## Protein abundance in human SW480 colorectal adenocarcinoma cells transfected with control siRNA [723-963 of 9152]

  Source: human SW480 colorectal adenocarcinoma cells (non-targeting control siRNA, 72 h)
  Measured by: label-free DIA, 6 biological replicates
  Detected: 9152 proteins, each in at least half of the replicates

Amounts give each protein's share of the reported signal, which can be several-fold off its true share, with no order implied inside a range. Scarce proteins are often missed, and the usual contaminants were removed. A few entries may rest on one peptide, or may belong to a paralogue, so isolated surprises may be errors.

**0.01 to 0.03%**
ABCE1 (ATP-binding cassette sub-family E member 1); ABCF1 (ATP-binding cassette sub-family F member 1); ACO2 (Aconitate hydratase, mitochondrial); ACSL1 (Long-chain-fatty-acid--CoA ligase 1); ACTL6A (Actin-like protein 6A); ADH5 (Alcohol dehydrogenase class-3); AIMP1 (Aminoacyl tRNA synthase complex-interacting multifunctional protein 1); AIMP2 (Aminoacyl tRNA synthase complex-interacting multifunctional protein 2); AIP (AH receptor-interacting protein); ALDH2 (Aldehyde dehydrogenase, mitochondrial); ALDH9A1 (4-trimethylaminobutyraldehyde dehydrogenase); ANLN (Anillin); AP1B1 (AP-1 complex subunit beta-1); AP2A1 (AP-2 complex subunit alpha-1); AP2B1 (AP-2 complex subunit beta); API5 (Apoptosis inhibitor 5); APOBEC3B (DNA dC->dU-editing enzyme APOBEC-3B); ARL3 (ADP-ribosylation factor-like protein 3); ARPC2 (Actin-related protein 2/3 complex subunit 2); ATOX1 (Copper transport protein ATOX1); ATP2A2 (Sarcoplasmic/endoplasmic reticulum calcium ATPase 2); ATP5F1C (ATP synthase F(1) complex subunit gamma, mitochondrial); ATP5PB (ATP synthase peripheral stalk subunit b, mitochondrial); ATP6V1B1 (V-type proton ATPase subunit B, kidney isoform).
ATP6V1B2 (V-type proton ATPase subunit B, brain isoform); BAG6 (Large proline-rich protein BAG6); BCLAF1 (Bcl-2-associated transcription factor 1); BDH1 (D-beta-hydroxybutyrate dehydrogenase, mitochondrial); CAPRIN1 (Caprin-1); CBX5 (Chromobox protein homolog 5); CCN1 (CCN family member 1); CDC42 (Cell division control protein 42 homolog); CHCHD2 (Coiled-coil-helix-coiled-coil-helix domain-containing protein 2); CHMP4B (Charged multivesicular body protein 4b); COPB1 (Coatomer subunit beta); COX5A (Cytochrome c oxidase subunit 5A, mitochondrial); COX7A2 (Cytochrome c oxidase subunit 7A2, mitochondrial); CSTF3 (Cleavage stimulation factor subunit 3); CTBP2 (C-terminal-binding protein 2); CYB5R3 (NADH-cytochrome b5 reductase 3); CYC1 (Cytochrome c1, heme protein, mitochondrial); CYP51A1 (Lanosterol 14-alpha demethylase); DBN1 (Drebrin); DCTPP1 (dCTP pyrophosphatase 1); DDAH1 (N(G),N(G)-dimethylarginine dimethylaminohydrolase 1); DDT (D-dopachrome decarboxylase); DDX47 (Probable ATP-dependent RNA helicase DDX47); DDX50 (ATP-dependent RNA helicase DDX50).
DHRS2 (Dehydrogenase/reductase SDR family member 2, mitochondrial); DLAT (Dihydrolipoyllysine-residue acetyltransferase component of pyruvate dehydrogenase complex, mitochondrial); DLD (Dihydrolipoyl dehydrogenase, mitochondrial); DNAJA1 (DnaJ homolog subfamily A member 1); DNM1L (Dynamin-1-like protein); DNM2 (Dynamin-2); DNPEP (Aspartyl aminopeptidase); DPM1 (Dolichol-phosphate mannosyltransferase subunit 1); DPYSL3 (Dihydropyrimidinase-related protein 3); DYNC1I2 (Cytoplasmic dynein 1 intermediate chain 2); DYNC1LI1 (Cytoplasmic dynein 1 light intermediate chain 1); DYNLRB1 (Dynein light chain roadblock-type 1); ECH1 (Delta(3,5)-Delta(2,4)-dienoyl-CoA isomerase, mitochondrial); EFHD2 (EF-hand domain-containing protein D2); EFNB1 (Ephrin-B1); EIF3H (Eukaryotic translation initiation factor 3 subunit H); EIF3M (Eukaryotic translation initiation factor 3 subunit M); EIF4A2 (Eukaryotic initiation factor 4A-II); EIF4G2 (Eukaryotic translation initiation factor 4 gamma 2); ELOB (Elongin-B); EMD (Emerin); EML4 (Echinoderm microtubule-associated protein-like 4); EPHX1 (Epoxide hydrolase 1); EPRS1 (Bifunctional glutamate/proline--tRNA ligase).
EPS8L2 (Epidermal growth factor receptor kinase substrate 8-like protein 2); ERH (Enhancer of rudimentary homolog); ERO1A (ERO1-like protein alpha); ERP44 (Endoplasmic reticulum resident protein 44); ESYT1 (Extended synaptotagmin-1); ETHE1 (Persulfide dioxygenase ETHE1, mitochondrial); FARSB (Phenylalanine--tRNA ligase beta subunit); FLII (Protein flightless-1 homolog); FSCN1 (Fascin); FTH1 (Ferritin heavy chain); FUBP1 (Far upstream element-binding protein 1); FXR2 (RNA-binding protein FXR2); GFPT1 (Glutamine--fructose-6-phosphate aminotransferase [isomerizing] 1); GNL3 (Guanine nucleotide-binding protein-like 3); GPD2 (Glycerol-3-phosphate dehydrogenase, mitochondrial); GRHPR (Glyoxylate reductase/hydroxypyruvate reductase); GRPEL1 (GrpE protein homolog 1, mitochondrial); GSR (Glutathione reductase, mitochondrial); GSS (Glutathione synthetase); HADH (Hydroxyacyl-coenzyme A dehydrogenase, mitochondrial); HADHA (Trifunctional enzyme subunit alpha, mitochondrial); HBS1L (HBS1-like protein); HLA-A (HLA class I histocompatibility antigen, A alpha chain); HNRNPA0 (Heterogeneous nuclear ribonucleoprotein A0).
HNRNPUL1 (Heterogeneous nuclear ribonucleoprotein U-like protein 1); HSD17B12 (Very-long-chain 3-oxoacyl-CoA reductase); HYOU1 (Hypoxia up-regulated protein 1); IDH3A (Isocitrate dehydrogenase [NAD] subunit alpha, mitochondrial); IGF2BP1 (Insulin-like growth factor 2 mRNA-binding protein 1); IGF2BP3 (Insulin-like growth factor 2 mRNA-binding protein 3); IMMT (MICOS complex subunit MIC60); ITGA6 (Integrin alpha-6); ITGB4 (Integrin beta-4); KPNA3 (Importin subunit alpha-4); KPNA4 (Importin subunit alpha-3); LAP3 (Cytosol aminopeptidase); LARS1 (Leucine--tRNA ligase, cytoplasmic); LIG3 (DNA ligase 3); LSM3 (U6 snRNA-associated Sm-like protein LSm3); MAGOHB (Protein mago nashi homolog 2); MAP1LC3B2/MAP1LC3B (Microtubule-associated protein 1 light chain 3 beta 2); MCM2 (DNA replication licensing factor MCM2); MCM4 (DNA replication licensing factor MCM4); MCM5 (DNA replication licensing factor MCM5); MCTS1 (Malignant T-cell-amplified sequence 1); MOGS (Mannosyl-oligosaccharide glucosidase); MRPL1 (Large ribosomal subunit protein uL1m); MRPS34 (Small ribosomal subunit protein mS34).
MYADM (Myeloid-associated differentiation marker); MYG1 (MYG1 exonuclease); MYH14 (Myosin-14); MYOF (Myoferlin); NAA15 (N-alpha-acetyltransferase 15, NatA auxiliary subunit); NAA50 (N-alpha-acetyltransferase 50); NAP1L1 (Nucleosome assembly protein 1-like 1); NAPA (Alpha-soluble NSF attachment protein); NCAPD2 (Condensin complex subunit 1); NCBP1 (Nuclear cap-binding protein subunit 1); NEDD8 (Ubiquitin-like protein NEDD8); NOP58 (Nucleolar protein 58); NPLOC4 (Nuclear protein localization protein 4 homolog); NRAS (GTPase NRas); NSFL1C (NSFL1 cofactor p47); NUTF2 (Nuclear transport factor 2); OGDH (2-oxoglutarate dehydrogenase complex component E1); OPA1 (Dynamin-like GTPase OPA1, mitochondrial); OSBP (Oxysterol-binding protein 1); OTUB1 (Ubiquitin thioesterase OTUB1); PAAF1 (Proteasomal ATPase-associated factor 1); PAFAH1B1 (Platelet-activating factor acetylhydrolase IB subunit beta); PAFAH1B3 (Platelet-activating factor acetylhydrolase IB subunit alpha1); PAK1 (Serine/threonine-protein kinase PAK 1).
PARVA (Alpha-parvin); PDLIM7 (PDZ and LIM domain protein 7); PDXK (Pyridoxal kinase); PEPD (Xaa-Pro dipeptidase); PFDN2 (Prefoldin subunit 2); PFDN6 (Prefoldin subunit 6); PFKM (ATP-dependent 6-phosphofructokinase, muscle type); PGAM5 (Serine/threonine-protein phosphatase PGAM5, mitochondrial); PKN1 (Serine/threonine-protein kinase N1); PKP2 (Plakophilin-2); PLP2 (Proteolipid protein 2); PMPCB (Mitochondrial-processing peptidase subunit beta); PNP (Purine nucleoside phosphorylase); PNPT1 (Polyribonucleotide nucleotidyltransferase 1, mitochondrial); POR (NADPH--cytochrome P450 reductase); PPAT (Amidophosphoribosyltransferase); PPIH (Peptidyl-prolyl cis-trans isomerase H); PPP1R2B (Protein phosphatase inhibitor 2 family member B); PQBP1 (Polyglutamine-binding protein 1); PRIM1 (DNA primase small subunit); PRMT5 (Protein arginine N-methyltransferase 5); PRPF6 (Pre-mRNA-processing factor 6); PSIP1 (PC4 and SFRS1-interacting protein); PSMA2 (Proteasome subunit alpha type-2).
PSMB5 (Proteasome subunit beta type-5); PSMD12 (26S proteasome non-ATPase regulatory subunit 12); PSMD4 (26S proteasome non-ATPase regulatory subunit 4); PSMD8 (26S proteasome non-ATPase regulatory subunit 8); PSPH (Phosphoserine phosphatase); PTPA (Serine/threonine-protein phosphatase 2A activator); PUF60 (Poly(U)-binding-splicing factor PUF60); PYCARD (Apoptosis-associated speck-like protein containing a CARD); PYGB (Glycogen phosphorylase, brain form); RAB43 (Ras-related protein Rab-43); RABGEF1 (Rab5 GDP/GTP exchange factor); RALB (Ras-related protein Ral-B); RBM39 (RNA-binding protein 39); RCC1 (Regulator of chromosome condensation); RCC2 (Protein RCC2); RECQL (ATP-dependent DNA helicase Q1); RGPD8 (RANBP2-like and GRIP domain-containing protein 8); RPRD1B (Regulation of nuclear pre-mRNA domain-containing protein 1B); RPS29 (Small ribosomal subunit protein uS14); RSU1 (Ras suppressor protein 1); SAMM50 (Sorting and assembly machinery component 50 homolog); SDHA (Succinate dehydrogenase [ubiquinone] flavoprotein subunit, mitochondrial); SEC11A (Signal peptidase complex catalytic subunit SEC11A); SEC61A1 (Protein transport protein Sec61 subunit alpha isoform 1).
SEPTIN2 (Septin-2); SERPINB1 (Leukocyte elastase inhibitor); SERPINB6 (Serpin B6); SF3A1 (Splicing factor 3A subunit 1); SF3B1 (Splicing factor 3B subunit 1); SFXN1 (Sideroflexin-1); SGTA (Small glutamine-rich tetratricopeptide repeat-containing protein alpha); SKP1 (S-phase kinase-associated protein 1); SMARCA5 (SWI/SNF-related matrix-associated actin-dependent regulator of chromatin subfamily A member 5); SMC2 (Structural maintenance of chromosomes protein 2); SMU1 (WD40 repeat-containing protein SMU1); SNRNP200 (U5 small nuclear ribonucleoprotein 200 kDa helicase); SNRNP40 (U5 small nuclear ribonucleoprotein 40 kDa protein); SNX9 (Sorting nexin-9); SORBS1 (Sorbin and SH3 domain-containing protein 1); SORBS3 (Vinexin); SPTBN1 (Spectrin beta chain, non-erythrocytic 1); SRPRB (Signal recognition particle receptor subunit beta); SRRM2 (Serine/arginine repetitive matrix protein 2); SRRT (Serrate RNA effector molecule homolog); STAU1 (Double-stranded RNA-binding protein Staufen homolog 1); SUGP2 (SURP and G-patch domain-containing protein 2); SYPL1 (Synaptophysin-like protein 1); TARS1 (Threonine--tRNA ligase 1, cytoplasmic).
TARS3 (Threonine--tRNA ligase 2, cytoplasmic); TECR (Very-long-chain enoyl-CoA reductase); TIMM13 (Mitochondrial import inner membrane translocase subunit Tim13); TJP2 (Tight junction protein 2); TLN1 (Talin-1); TMCO1 (Calcium load-activated calcium channel); TMSB10 (Thymosin beta-10); TMX1 (Thioredoxin-related transmembrane protein 1); TOMM34 (Mitochondrial import receptor subunit TOM34); TPD52 (Tumor protein D52); TWF2 (Twinfilin-2); UBE2K (Ubiquitin-conjugating enzyme E2 K); UBE2L3 (Ubiquitin-conjugating enzyme E2 L3); UFD1 (Ubiquitin recognition factor in ER-associated degradation protein 1); UMPS (Uridine 5'-monophosphate synthase); UQCRB (Cytochrome b-c1 complex subunit 7); UQCRFS1P1 (Putative cytochrome b-c1 complex subunit Rieske-like protein 1); USP34 (Ubiquitin carboxyl-terminal hydrolase 34); VBP1 (Prefoldin subunit 3); VDAC3 (Non-selective voltage-gated ion channel VDAC3); VPS26A (Vacuolar protein sorting-associated protein 26A); VPS35 (Vacuolar protein sorting-associated protein 35); WARS1 (Tryptophan--tRNA ligase, cytoplasmic); WDR77 (Methylosome protein WDR77).
YBX3 (Y-box-binding protein 3).